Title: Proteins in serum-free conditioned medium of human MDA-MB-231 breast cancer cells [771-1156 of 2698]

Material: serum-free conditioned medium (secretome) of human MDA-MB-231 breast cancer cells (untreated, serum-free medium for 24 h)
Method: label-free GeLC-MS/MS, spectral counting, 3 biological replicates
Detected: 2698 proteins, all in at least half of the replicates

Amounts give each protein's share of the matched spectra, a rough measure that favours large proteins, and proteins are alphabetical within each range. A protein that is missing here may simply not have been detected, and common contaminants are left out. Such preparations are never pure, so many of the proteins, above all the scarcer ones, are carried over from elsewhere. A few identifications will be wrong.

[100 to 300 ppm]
ACAT1, Acetyl-CoA acetyltransferase, mitochondrial	usual location: mitochondrion
ACOT1/ACOT2, Acyl-coenzyme A thioesterase 1	usual location: cytoplasm and cytosol
ACP1, Low molecular weight phosphotyrosine protein phosphatase	usual location: cytoplasm
ACSS2, Acetyl-coenzyme A synthetase, cytoplasmic	usual location: cytoplasm and cytosol
ACTL6A/ACTL6B, Actin-like protein 6A	usual location: nucleus
ACY1, Aminoacylase-1	usual location: cytoplasm
ADAM9, Disintegrin and metalloproteinase domain-containing protein 9	usual location: cell membrane and secreted
ADAMTS1, A disintegrin and metalloproteinase with thrombospondin motifs 1	usual location: secreted and extracellular space
ADAMTSL1, ADAMTS-like protein 1	usual location: secreted and extracellular space
ADI1, Acireductone dioxygenase	usual location: cytoplasm and nucleus
AGA, N(4)-(beta-N-acetylglucosaminyl)-L-asparaginase	usual location: lysosome
AGL, Glycogen debranching enzyme	usual location: cytoplasm
AGT, Angiotensinogen	usual location: secreted
AKR1C3/AKR1C4, Aldo-keto reductase family 1 member C3	usual location: cytoplasm
AKR7A2/AKR7L/AKR7A3, Aflatoxin B1 aldehyde reductase member 2	usual location: mitochondrion and Golgi
ALDH16A1, Aldehyde dehydrogenase family 16 member A1
ANG, Angiogenin	usual location: secreted and nucleus
ANKFY1, Rabankyrin-5	usual location: cytoplasm and endosome membrane
AP1B1, AP-1 complex subunit beta-1	usual location: Golgi and cytoplasmic vesicle
AP1G1, AP-1 complex subunit gamma-1	usual location: Golgi and cytoplasmic vesicle
AP1M1, AP-1 complex subunit mu-1	usual location: Golgi and cytoplasmic vesicle
AP2A2, AP-2 complex subunit alpha-2	usual location: cell membrane and membrane
API5, Apoptosis inhibitor 5	usual location: nucleus and cytoplasm
APOE, Apolipoprotein E	usual location: secreted and extracellular space
ARF1, ADP-ribosylation factor 1	usual location: Golgi and synapse
ARPC3, Actin-related protein 2/3 complex subunit 3	usual location: cytoplasm and cytoskeleton
ARPC4, Actin-related protein 2/3 complex subunit 4	usual location: cytoplasm and cytoskeleton
ASNS, Asparagine synthetase [glutamine-hydrolyzing]
ATP1B1, Sodium/potassium-transporting ATPase subunit beta-1	usual location: cell membrane and apical cell membrane
ATP2B1, Plasma membrane calcium-transporting ATPase 1	usual location: cell membrane and basolateral cell membrane
ATRN, Attractin	usual location: cell membrane and secreted
ATXN10, Ataxin-10	usual location: cytoplasm and perinuclear region
B3GAT3, Galactosylgalactosylxylosylprotein 3-beta-glucuronosyltransferase 3	usual location: Golgi
B3GNT2, N-acetyllactosaminide beta-1,3-N-acetylglucosaminyltransferase 2	usual location: Golgi
B4GALT5/B4GALT6, Beta-1,4-galactosyltransferase 5	usual location: Golgi
B4GAT1, Beta-1,4-glucuronyltransferase 1	usual location: Golgi
BASP1, Brain acid soluble protein 1	usual location: cell membrane and cell projection
BCAM, Basal cell adhesion molecule	usual location: cell membrane
BCAT1, Branched-chain-amino-acid aminotransferase, cytosolic	usual location: cytoplasm
BCCIP, BRCA2 and CDKN1A-interacting protein	usual location: nucleus and cytoplasm
BLVRB, Flavin reductase (NADPH)	usual location: cytoplasm
BROX, BRO1 domain-containing protein BROX	usual location: nucleus
BTD, Biotinidase	usual location: secreted and extracellular space
C11orf54, Ester hydrolase C11orf54	usual location: nucleus and cytoplasm
C1S, Complement C1s subcomponent	usual location: secreted and cell surface
CAB39, Calcium-binding protein 39	usual location: cytoplasm
CALU, Calumenin	usual location: endoplasmic reticulum and Golgi
CAPNS1/CAPNS2, Calpain small subunit 1	usual location: cytoplasm and cell membrane
CAPRIN1, Caprin-1	usual location: cytoplasm and cytoplasmic ribonucleoprotein granule
CAT, Catalase	usual location: peroxisome
CAVIN1, Caveolae-associated protein 1	usual location: membrane and caveola
CBR3, Carbonyl reductase [NADPH] 3	usual location: cytoplasm
CBX3, Chromobox protein homolog 3	usual location: nucleus
CCAR2, Cell cycle and apoptosis regulator protein 2	usual location: nucleus and cytoplasm
CD9, CD9 antigen	usual location: cell membrane and membrane
CDH11, Cadherin-11	usual location: cell membrane
CDK1, Cyclin-dependent kinase 1	usual location: nucleus and cytoplasm
CFL2, Cofilin-2	usual location: nucleus and cytoplasm
CHORDC1, Cysteine and histidine-rich domain-containing protein 1
CHST11, Carbohydrate sulfotransferase 11	usual location: Golgi
CHST14, Carbohydrate sulfotransferase 14	usual location: Golgi
CKB, Creatine kinase B-type	usual location: cytoplasm and cytosol
CLIP1, CAP-Gly domain-containing linker protein 1	usual location: cytoplasm and cytoskeleton
CMAS, N-acylneuraminate cytidylyltransferase	usual location: nucleus
CMBL, Carboxymethylenebutenolidase homolog	usual location: cytoplasm and cytosol
COL4A1/COL4A5, Collagen alpha-1(IV) chain	usual location: secreted and extracellular space
COL6A2, Collagen alpha-2(VI) chain	usual location: secreted and extracellular space
COLGALT1, Procollagen galactosyltransferase 1	usual location: endoplasmic reticulum
COPS2, COP9 signalosome complex subunit 2	usual location: cytoplasm and nucleus
COPS6, COP9 signalosome complex subunit 6	usual location: nucleus and cytoplasm
CPA4, Carboxypeptidase A4	usual location: secreted
CPNE8/CPNE5/CPNE9/…, Copine-8
CPQ, Carboxypeptidase Q	usual location: endoplasmic reticulum and Golgi
CSDE1, Cold shock domain-containing protein E1	usual location: cytoplasm and stress granule
CSRP1, Cysteine and glycine-rich protein 1	usual location: nucleus
CSTF1, Cleavage stimulation factor subunit 1	usual location: nucleus
CSTF3, Cleavage stimulation factor subunit 3	usual location: nucleus
CTSH, Pro-cathepsin H	usual location: lysosome
CTTN, Src substrate cortactin	usual location: cytoplasm and cytoskeleton
CUL2, Cullin-2	usual location: nucleus
CXCL1/CXCL2, Growth-regulated alpha protein	usual location: secreted
CXCL8, Interleukin-8	usual location: secreted
CYFIP1/CYFIP2, Cytoplasmic FMR1-interacting protein 1	usual location: cytoplasm and perinuclear region
DBI, Acyl-CoA-binding protein	usual location: endoplasmic reticulum and Golgi
DCBLD2, Discoidin, CUB and LCCL domain-containing protein 2	usual location: membrane
DCPS, m7GpppX diphosphatase	usual location: cytoplasm and nucleus
DDAH2, Putative hydrolase DDAH2	usual location: cytoplasm and mitochondrion
DDT/DDTL, D-dopachrome decarboxylase	usual location: cytoplasm
DDX21, Nucleolar RNA helicase 2	usual location: nucleus and nucleolus
DDX23, Probable ATP-dependent RNA helicase DDX23	usual location: nucleus and chromosome
DDX5, Probable ATP-dependent RNA helicase DDX5	usual location: nucleus and nucleolus
DDX6, Probable ATP-dependent RNA helicase DDX6	usual location: cytoplasm and p-body
DIAPH1, Protein diaphanous homolog 1	usual location: cell membrane and cell projection
DNAJA1, DnaJ homolog subfamily A member 1	usual location: membrane and cytoplasm
DNAJC9, DnaJ homolog subfamily C member 9	usual location: nucleus and cytoplasm
DNM1L, Dynamin-1-like protein	usual location: cytoplasm and cytosol
DNM2, Dynamin-2	usual location: cytoplasm and cytoskeleton
DNPEP, Aspartyl aminopeptidase	usual location: cytoplasm
DST, Dystonin	usual location: cytoplasm and cytoskeleton
DUT, Deoxyuridine 5'-triphosphate nucleotidohydrolase, mitochondrial	usual location: nucleus and mitochondrion
DYNC1I2/DYNC1I1, Cytoplasmic dynein 1 intermediate chain 2	usual location: cytoplasm and cytoskeleton
ECHS1, Enoyl-CoA hydratase, mitochondrial	usual location: mitochondrion
EEF1B2, Elongation factor 1-beta
EIF2B1, Translation initiation factor eIF2B subunit alpha	usual location: cytoplasm and cytosol
EIF3F, Eukaryotic translation initiation factor 3 subunit F	usual location: cytoplasm
EIF3G, Eukaryotic translation initiation factor 3 subunit G	usual location: cytoplasm and nucleus
EIF3H, Eukaryotic translation initiation factor 3 subunit H	usual location: cytoplasm
EIF3J, Eukaryotic translation initiation factor 3 subunit J	usual location: cytoplasm
EIF4A3, Eukaryotic initiation factor 4A-III	usual location: nucleus and cytoplasm
EIF4H, Eukaryotic translation initiation factor 4H	usual location: cytoplasm and perinuclear region
EIF5, Eukaryotic translation initiation factor 5	usual location: cytoplasm
ELOB, Elongin-B	usual location: nucleus
ELP1, Elongator complex protein 1	usual location: cytoplasm and nucleus
EML2, Echinoderm microtubule-associated protein-like 2	usual location: cytoplasm and cytoskeleton
ENOPH1, Enolase-phosphatase E1	usual location: cytoplasm and nucleus
ENPP1, Ectonucleotide pyrophosphatase/phosphodiesterase family member 1	usual location: cell membrane and basolateral cell membrane
ERH, Enhancer of rudimentary homolog	usual location: nucleus
ERO1A, ERO1-like protein alpha	usual location: endoplasmic reticulum and Golgi
ERP44, Endoplasmic reticulum resident protein 44	usual location: endoplasmic reticulum
ESAM, Endothelial cell-selective adhesion molecule	usual location: cell junction and adherens junction
ESYT1, Extended synaptotagmin-1	usual location: endoplasmic reticulum and cell membrane
EWSR1, RNA-binding protein EWS	usual location: nucleus and cytoplasm
EXTL2, Exostosin-like 2	usual location: endoplasmic reticulum and secreted
FAH, Fumarylacetoacetase
FARSB, Phenylalanine--tRNA ligase beta subunit	usual location: cytoplasm
FEN1, Flap endonuclease 1	usual location: nucleus and nucleolus
FLII, Protein flightless-1 homolog	usual location: nucleus and cytoplasm
FMOD, Fibromodulin	usual location: secreted and extracellular space
FSTL3, Follistatin-related protein 3	usual location: secreted and nucleus
FUBP1, Far upstream element-binding protein 1	usual location: nucleus
FUT8, Alpha-(1,6)-fucosyltransferase	usual location: Golgi
FXR1, RNA-binding protein FXR1	usual location: cytoplasm and cytoplasmic ribonucleoprotein granule
G3BP2, Ras GTPase-activating protein-binding protein 2	usual location: cytoplasm and stress granule
GALNT4, Polypeptide N-acetylgalactosaminyltransferase 4	usual location: Golgi
GALNT5, Polypeptide N-acetylgalactosaminyltransferase 5	usual location: Golgi
GALNT6, Polypeptide N-acetylgalactosaminyltransferase 6	usual location: Golgi
GALNT7, N-acetylgalactosaminyltransferase 7	usual location: Golgi
GBP1/GBP3, Guanylate-binding protein 1	usual location: cytoplasmic vesicle membrane and Golgi
GCLC, Glutamate--cysteine ligase catalytic subunit
GCN1, Stalled ribosome sensor GCN1	usual location: cytoplasm
GCNT2, N-acetyllactosaminide beta-1,6-N-acetylglucosaminyl-transferase	usual location: Golgi
GGCT, Gamma-glutamylcyclotransferase
GLCE, D-glucuronyl C5-epimerase	usual location: Golgi
GLRX3, Glutaredoxin-3	usual location: cytoplasm and cytosol
GMPR2, GMP reductase 2
GNAI2/GNAT1/GNAT2/…, Guanine nucleotide-binding protein G(i) subunit alpha-2	usual location: cytoplasm and cytoskeleton
GNB1, Guanine nucleotide-binding protein G(I)/G(S)/G(T) subunit beta-1
GNPNAT1, Glucosamine 6-phosphate N-acetyltransferase	usual location: Golgi and endosome membrane
GPS1, COP9 signalosome complex subunit 1	usual location: cytoplasm and nucleus
GRB2, Growth factor receptor-bound protein 2	usual location: nucleus and cytoplasm
GRHPR, Glyoxylate reductase/hydroxypyruvate reductase
GRPEL1, GrpE protein homolog 1, mitochondrial	usual location: mitochondrion
GSPT1/GSPT2, Eukaryotic peptide chain release factor GTP-binding subunit ERF3A
HADH, Hydroxyacyl-coenzyme A dehydrogenase, mitochondrial	usual location: mitochondrion
HAPLN3/HAPLN4, Hyaluronan and proteoglycan link protein 3	usual location: secreted and extracellular space
HDAC2, Histone deacetylase 2	usual location: nucleus and cytoplasm
HDLBP, Vigilin	usual location: cytoplasm and nucleus
HGS, Hepatocyte growth factor-regulated tyrosine kinase substrate	usual location: cytoplasm and early endosome membrane
HINT1, Adenosine 5'-monophosphoramidase HINT1	usual location: cytoplasm and nucleus
HLA-C, HLA class I histocompatibility antigen, C alpha chain	usual location: cell membrane and endoplasmic reticulum
HMGA1, High mobility group protein HMG-I/HMG-Y	usual location: nucleus and chromosome
HMGB3, High mobility group protein B3	usual location: nucleus and chromosome
HNRNPA0, Heterogeneous nuclear ribonucleoprotein A0	usual location: nucleus
HNRNPA3, Heterogeneous nuclear ribonucleoprotein A3	usual location: nucleus
HNRNPUL1, Heterogeneous nuclear ribonucleoprotein U-like protein 1	usual location: nucleus
HNRNPUL2, Heterogeneous nuclear ribonucleoprotein U-like protein 2	usual location: nucleus
HSPA4L, Heat shock 70 kDa protein 4L	usual location: cytoplasm and nucleus
IDI1, Isopentenyl-diphosphate Delta-isomerase 1	usual location: peroxisome
IDUA, Alpha-L-iduronidase	usual location: lysosome
IFI16, Gamma-interferon-inducible protein 16	usual location: nucleus and cytoplasm
IFIT1/IFIT1B, Antiviral innate immune response effector IFIT1	usual location: cytoplasm
IGSF8, Immunoglobulin superfamily member 8	usual location: cell membrane
IPO4, Importin-4	usual location: cytoplasm and nucleus
IRGQ, Immunity-related GTPase family Q protein	usual location: lysosome and cytoplasmic vesicle
ITGAV, Integrin alpha-V	usual location: cell membrane and cell junction
KHDRBS1/KHDRBS2, KH domain-containing, RNA-binding, signal transduction-associated protein 1	usual location: nucleus and cytoplasm
KIFBP, KIF-binding protein	usual location: cytoplasm and cytoskeleton
KPNA4, Importin subunit alpha-3	usual location: cytoplasm and nucleus
LACTB2, Endoribonuclease LACTB2	usual location: mitochondrion
LIPG, Endothelial lipase	usual location: secreted
LMAN1, Protein ERGIC-53	usual location: endoplasmic reticulum and Golgi
LNPEP, Leucyl-cystinyl aminopeptidase	usual location: cell membrane and secreted
LRP5/LRP5L, Low-density lipoprotein receptor-related protein 5	usual location: membrane and endoplasmic reticulum
LRPPRC/PNPLA8, Leucine-rich PPR motif-containing protein, mitochondrial	usual location: mitochondrion and nucleus
LRRFIP1, Leucine-rich repeat flightless-interacting protein 1	usual location: nucleus and cytoplasm
LUC7L, Putative RNA-binding protein Luc7-like 1
LUC7L2, Putative RNA-binding protein Luc7-like 2	usual location: nucleus and nucleoplasm
MAGOHB, Protein mago nashi homolog 2	usual location: nucleus
MAN1B1, Endoplasmic reticulum mannosyl-oligosaccharide 1,2-alpha-mannosidase	usual location: endoplasmic reticulum
MAT2B, Methionine adenosyltransferase 2 subunit beta
MATN3, Matrilin-3	usual location: secreted
MBTPS1, Membrane-bound transcription factor site-1 protease	usual location: endoplasmic reticulum and Golgi
MCM2, DNA replication licensing factor MCM2	usual location: nucleus and chromosome
MGAT5/CCDC126, Alpha-1,6-mannosylglycoprotein 6-beta-N-acetylglucosaminyltransferase A	usual location: Golgi and secreted
MRC2, C-type mannose receptor 2	usual location: membrane
MTPN, Myotrophin	usual location: cytoplasm and nucleus
MTREX, Exosome RNA helicase MTR4	usual location: nucleus and nucleoplasm
MYG1, MYG1 exonuclease	usual location: nucleus and nucleoplasm
NAA15, N-alpha-acetyltransferase 15, NatA auxiliary subunit	usual location: cytoplasm and nucleus
NACA, Nascent polypeptide-associated complex subunit alpha, muscle-specific form	usual location: cytoplasm and nucleus
NAGK, N-acetyl-D-glucosamine kinase
NAP1L4, Nucleosome assembly protein 1-like 4	usual location: nucleus and cytoplasm
NAPA, Alpha-soluble NSF attachment protein	usual location: cell membrane
NASP, Nuclear autoantigenic sperm protein	usual location: cytoplasm and nucleus
NAXE, NAD(P)H-hydrate epimerase	usual location: mitochondrion and secreted
NCKAP1, Nck-associated protein 1	usual location: cell membrane and cell projection
NDST1/NDST4/NDST3, Bifunctional heparan sulfate N-deacetylase/N-sulfotransferase 1	usual location: Golgi
NECTIN2, Nectin-2	usual location: cell membrane
NIF3L1, NIF3-like protein 1	usual location: cytoplasm and nucleus
NLN, Neurolysin, mitochondrial	usual location: mitochondrion and cytoplasm
NMT1, Glycylpeptide N-tetradecanoyltransferase 1	usual location: cytoplasm and cytosol
NNMT, Nicotinamide N-methyltransferase	usual location: cytoplasm
NONO, Non-POU domain-containing octamer-binding protein	usual location: nucleus and nucleolus
NQO2, Ribosyldihydronicotinamide dehydrogenase [quinone]	usual location: cytoplasm
NSFL1C, NSFL1 cofactor p47	usual location: nucleus and Golgi
NTN4, Netrin-4	usual location: secreted and extracellular space
NUCB2, Nucleobindin-2	usual location: Golgi and membrane
NUDCD1, NudC domain-containing protein 1	usual location: cytoplasm and nucleus
NUDT21, Cleavage and polyadenylation specificity factor subunit 5	usual location: nucleus and cytoplasm
NUTF2, Nuclear transport factor 2	usual location: cytoplasm and cytosol
NXN, Nucleoredoxin	usual location: cytoplasm and cytosol
OAF, Out at first protein homolog
OPA1, Dynamin-like GTPase OPA1, mitochondrial	usual location: mitochondrion
OSGEP, tRNA N6-adenosine threonylcarbamoyltransferase	usual location: cytoplasm and nucleus
PABPC4/PABPC4L, Polyadenylate-binding protein 4	usual location: cytoplasm
PACSIN2, Protein kinase C and casein kinase substrate in neurons protein 2	usual location: cytoplasm and cytoskeleton
PAFAH1B2, Platelet-activating factor acetylhydrolase IB subunit alpha2	usual location: cytoplasm
PAFAH1B3, Platelet-activating factor acetylhydrolase IB subunit alpha1	usual location: cytoplasm
PAK2/PAK3, Serine/threonine-protein kinase PAK 2	usual location: cytoplasm and nucleus
PAPPA, Pappalysin-1	usual location: secreted
PCDH20, Protocadherin-20	usual location: cell membrane
PCDH7, Protocadherin-7	usual location: cell membrane
PCOLCE2, Procollagen C-endopeptidase enhancer 2	usual location: secreted
PDCD5, Programmed cell death protein 5
PDE12, 2',5'-phosphodiesterase 12	usual location: mitochondrion
PDGFD, Platelet-derived growth factor D	usual location: secreted
PDLIM1, PDZ and LIM domain protein 1	usual location: cytoplasm and cytoskeleton
PGM3, Phosphoacetylglucosamine mutase
PGP, Glycerol-3-phosphate phosphatase
PIN1/PIN1P1, Peptidyl-prolyl cis-trans isomerase NIMA-interacting 1	usual location: nucleus and cytoplasm
PITPNB, Phosphatidylinositol transfer protein beta isoform	usual location: Golgi and endoplasmic reticulum
PLAA, Phospholipase A-2-activating protein	usual location: nucleus and cytoplasm
PLBD1, Phospholipase B-like 1	usual location: lysosome
PLCB3, 1-phosphatidylinositol 4,5-bisphosphate phosphodiesterase beta-3	usual location: cytoplasm and membrane
PLD3, 5'-3' exonuclease PLD3	usual location: endoplasmic reticulum and lysosome
PLS1, Plastin-1	usual location: cytoplasm and cell projection
PLXNA1/PLXNA4, Plexin-A1	usual location: cell membrane
PNPO, Pyridoxine-5'-phosphate oxidase
POR, NADPH--cytochrome P450 reductase	usual location: endoplasmic reticulum
POTEE/POTEKP, POTE ankyrin domain family member E
PPA2, Inorganic pyrophosphatase 2, mitochondrial	usual location: mitochondrion
PPIF, Peptidyl-prolyl cis-trans isomerase F, mitochondrial	usual location: mitochondrion
PPIL1, Peptidyl-prolyl cis-trans isomerase-like 1	usual location: nucleus
PPM1G, Protein phosphatase 1G	usual location: cytoplasm and membrane
PPP2R5D, Serine/threonine-protein phosphatase 2A 56 kDa regulatory subunit delta isoform	usual location: cytoplasm and nucleus
PRDX4, Peroxiredoxin-4	usual location: cytoplasm and endoplasmic reticulum
PRDX5, Peroxiredoxin-5, mitochondrial	usual location: mitochondrion and cytoplasm
PRKAR2A, cAMP-dependent protein kinase type II-alpha regulatory subunit	usual location: cytoplasm and cell membrane
PRNP, Major prion protein	usual location: cell membrane and Golgi
PROCR, Endothelial protein C receptor	usual location: membrane
PSMB4, Proteasome subunit beta type-4	usual location: cytoplasm and nucleus
PSMB6, Proteasome subunit beta type-6	usual location: cytoplasm and nucleus
PSMB7, Proteasome subunit beta type-7	usual location: cytoplasm and nucleus
PSMB8, Proteasome subunit beta type-8	usual location: cytoplasm and nucleus
PSMC3, 26S proteasome regulatory subunit 6A	usual location: cytoplasm and nucleus
PSMC4, 26S proteasome regulatory subunit 6B	usual location: cytoplasm and nucleus
PSMC5, 26S proteasome regulatory subunit 8	usual location: cytoplasm and nucleus
PSMD7, 26S proteasome non-ATPase regulatory subunit 7
PSME3, Proteasome activator complex subunit 3	usual location: nucleus and cytoplasm
PSPC1, Paraspeckle component 1	usual location: nucleus and nucleolus
PSPH, Phosphoserine phosphatase	usual location: cytoplasm and cytosol
PTGES3, Prostaglandin E synthase 3	usual location: cytoplasm
PTGR1, Prostaglandin reductase 1	usual location: cytoplasm
PTPA, Serine/threonine-protein phosphatase 2A activator	usual location: cytoplasm and nucleus
PTPN23, Tyrosine-protein phosphatase non-receptor type 23	usual location: nucleus and cytoplasm
PTPRJ, Receptor-type tyrosine-protein phosphatase eta	usual location: cell membrane and cell projection
PUF60, Poly(U)-binding-splicing factor PUF60	usual location: nucleus
PVR, Poliovirus receptor	usual location: cell membrane and secreted
QNG1, Queuosine 5'-phosphate N-glycosylase/hydrolase
RABGGTA, Geranylgeranyl transferase type-2 subunit alpha
RAC1/RAC3, Ras-related C3 botulinum toxin substrate 1	usual location: cell membrane and melanosome
RAD23B, UV excision repair protein RAD23 homolog B	usual location: nucleus and cytoplasm
RANBP1, Ran-specific GTPase-activating protein
RANBP2/RGPD1/RGPD2, E3 SUMO-protein ligase RanBP2	usual location: nucleus and nuclear pore complex
RAP1GDS1, Rap1 GTPase-GDP dissociation stimulator 1	usual location: cytoplasm and cytosol
RARRES1, Retinoic acid receptor responder protein 1	usual location: membrane and secreted
RBBP4, Histone-binding protein RBBP4	usual location: nucleus and chromosome
RCN1, Reticulocalbin-1	usual location: endoplasmic reticulum
RDX, Radixin	usual location: cell membrane and cytoplasm
RHOA, Transforming protein RhoA	usual location: cell membrane and cytoplasm
ROBO1/ROBO2, Roundabout homolog 1	usual location: cell membrane and cell projection
ROCK2, Rho-associated protein kinase 2	usual location: cytoplasm and cell membrane
RPL13, Large ribosomal subunit protein eL13	usual location: cytoplasm
RPL13A/RPL13AP3, Large ribosomal subunit protein uL13	usual location: cytoplasm
RPL27, Large ribosomal subunit protein eL27	usual location: cytoplasm and cytosol
RPL3/RPL3L, Large ribosomal subunit protein uL3	usual location: nucleus and nucleolus
RPL30, Large ribosomal subunit protein eL30	usual location: cytoplasm
RPL6, Large ribosomal subunit protein eL6	usual location: cytoplasm and cytosol
RPL8, Large ribosomal subunit protein uL2	usual location: cytoplasm
RPLP2/RPLP1, Large ribosomal subunit protein P2
RPS10/RPS10P5, Small ribosomal subunit protein eS10	usual location: cytoplasm and nucleus
RPS13, Small ribosomal subunit protein uS15	usual location: cytoplasm and nucleus
RPS20, Small ribosomal subunit protein uS10	usual location: cytoplasm
RPS25, Small ribosomal subunit protein eS25	usual location: cytoplasm
RPS4X/RPS4Y1/RPS4Y2, Small ribosomal subunit protein eS4, X isoform	usual location: cytoplasm and nucleus
RPS5, Small ribosomal subunit protein uS7	usual location: cytoplasm and nucleus
RPS6, Small ribosomal subunit protein eS6	usual location: cytoplasm and nucleus
RPS9, Small ribosomal subunit protein uS4	usual location: cytoplasm and nucleus
RTCB, RNA-splicing ligase RtcB homolog	usual location: nucleus and cytoplasm
RTN4, Reticulon-4	usual location: endoplasmic reticulum and cell membrane
RTRAF, RNA transcription, translation and transport factor protein	usual location: nucleus and cytoplasm
S100A10, Protein S100-A10
SAFB2, Scaffold attachment factor B2	usual location: cytoplasm and nucleus
SBDS, Ribosome maturation protein SBDS	usual location: cytoplasm and nucleus
SCPEP1, Retinoid-inducible serine carboxypeptidase	usual location: secreted
SCRN1, Secernin-1	usual location: cytoplasm
SEC13, Protein SEC13 homolog	usual location: cytoplasmic vesicle and copii-coated vesicle membrane
SEC22B, Vesicle-trafficking protein SEC22b	usual location: endoplasmic reticulum and Golgi
SEPHS1, Selenide, water dikinase 1	usual location: cell membrane and nucleus
SEPTIN9, Septin-9	usual location: cytoplasm and cytoskeleton
SERPINI1, Neuroserpin	usual location: secreted and cytoplasmic vesicle
SF3B2, Splicing factor 3B subunit 2	usual location: nucleus
SGCE, Epsilon-sarcoglycan	usual location: cell membrane and sarcolemma
SH3BGRL, Adapter SH3BGRL	usual location: cytoplasm and cytosol
SLC2A1, Solute carrier family 2, facilitated glucose transporter member 1	usual location: cell membrane and melanosome
SMC2, Structural maintenance of chromosomes protein 2	usual location: nucleus and cytoplasm
SMPD1, Sphingomyelin phosphodiesterase	usual location: lysosome and lipid droplet
SMS, Spermine synthase
SNRNP70, U1 small nuclear ribonucleoprotein 70 kDa	usual location: nucleus and nucleoplasm
SNRPB/SNRPN, Small nuclear ribonucleoprotein-associated proteins B and B'	usual location: cytoplasm and cytosol
SNRPD2, Small nuclear ribonucleoprotein Sm D2	usual location: cytoplasm and cytosol
SNRPD3, Small nuclear ribonucleoprotein Sm D3	usual location: cytoplasm and cytosol
SNU13, NHP2-like protein 1	usual location: nucleus and nucleolus
SNX3, Sorting nexin-3	usual location: early endosome and cytoplasmic vesicle
SORT1, Sortilin	usual location: Golgi and endosome membrane
SPAG9, C-Jun-amino-terminal kinase-interacting protein 4	usual location: cytoplasm and perinuclear region
SPON2, Spondin-2	usual location: secreted and extracellular space
SRP68, Signal recognition particle subunit SRP68	usual location: cytoplasm and nucleus
SUGT1, Protein SGT1 homolog	usual location: cytoplasm and nucleus
SUPT6H, Transcription elongation factor SPT6	usual location: nucleus
TBCA, Tubulin-specific chaperone A	usual location: cytoplasm and cytoskeleton
TBCD, Tubulin-specific chaperone D	usual location: cell junction and tight junction
TBL1XR1/TBL1X/TBL1Y, F-box-like/WD repeat-containing protein TBL1XR1	usual location: nucleus
TCN2, Transcobalamin-2	usual location: secreted
TES, Testin	usual location: cytoplasm and cell junction
TFG, Protein TFG	usual location: endoplasmic reticulum
TGFBR3, Transforming growth factor beta receptor type 3	usual location: cell membrane and secreted
THRAP3, Thyroid hormone receptor-associated protein 3	usual location: nucleus and nucleoplasm
TIAL1, Nucleolysin TIAR	usual location: nucleus and cytoplasm
TNFRSF21, Tumor necrosis factor receptor superfamily member 21	usual location: cell membrane
TNPO3, Transportin-3	usual location: nucleus and cytoplasm
TOMM34, Mitochondrial import receptor subunit TOM34	usual location: cytoplasm and mitochondrion
TOR1B, Torsin-1B	usual location: endoplasmic reticulum and nucleus
TPD52L2, Tumor protein D54
TRIM25, E3 ubiquitin/ISG15 ligase TRIM25	usual location: cytoplasm and stress granule
TRIP10, Cdc42-interacting protein 4	usual location: cytoplasm and cytoskeleton
TSNAX, Translin-associated protein X	usual location: cytoplasm and perinuclear region
TTLL12, Tubulin--tyrosine ligase-like protein 12	usual location: cytoplasm and midbody
TUBA1C, Tubulin alpha-1C chain	usual location: cytoplasm and cytoskeleton
TUFM, Elongation factor Tu, mitochondrial	usual location: mitochondrion
TWF1, Twinfilin-1	usual location: cytoplasm and cytoskeleton
TXNDC17, Thioredoxin domain-containing protein 17	usual location: cytoplasm
UBA3, NEDD8-activating enzyme E1 catalytic subunit
UBE2I, SUMO-conjugating enzyme UBC9	usual location: nucleus and cytoplasm
UBE2K, Ubiquitin-conjugating enzyme E2 K	usual location: cytoplasm
UBE2L3/UBE2L5, Ubiquitin-conjugating enzyme E2 L3	usual location: nucleus and cytoplasm
UBE2M, NEDD8-conjugating enzyme Ubc12
UBE2V1, Ubiquitin-conjugating enzyme E2 variant 1	usual location: nucleus
UBE2V2, Ubiquitin-conjugating enzyme E2 variant 2
UFC1, Ubiquitin-fold modifier-conjugating enzyme 1
UGGT1, UDP-glucose:glycoprotein glucosyltransferase 1	usual location: endoplasmic reticulum
ULBP2/RAET1G/RAET1L, UL16-binding protein 2	usual location: cell membrane and endoplasmic reticulum
UNC45A, Protein unc-45 homolog A	usual location: cytoplasm and perinuclear region
USP15, Ubiquitin carboxyl-terminal hydrolase 15	usual location: cytoplasm and nucleus
USP7, Ubiquitin carboxyl-terminal hydrolase 7	usual location: nucleus and cytoplasm
USP9X, Ubiquitin carboxyl-terminal hydrolase 9X	usual location: cytoplasm and cytosol
UXS1, UDP-glucuronic acid decarboxylase 1	usual location: Golgi
VAPA, Vesicle-associated membrane protein-associated protein A	usual location: endoplasmic reticulum and cell membrane
VASN, Vasorin	usual location: membrane and secreted
VEGFC, Vascular endothelial growth factor C	usual location: secreted
VWA1, von Willebrand factor A domain-containing protein 1	usual location: secreted and extracellular space
WDR12, Ribosome biogenesis protein WDR12	usual location: nucleus and nucleolus
WDR77, Methylosome protein WDR77	usual location: nucleus and cytoplasm
XPO7/RANBP17, Exportin-7	usual location: cytoplasm and nucleus
XRN2, 5'-3' exoribonuclease 2	usual location: nucleus and nucleolus
XYLT2, Xylosyltransferase 2	usual location: Golgi and secreted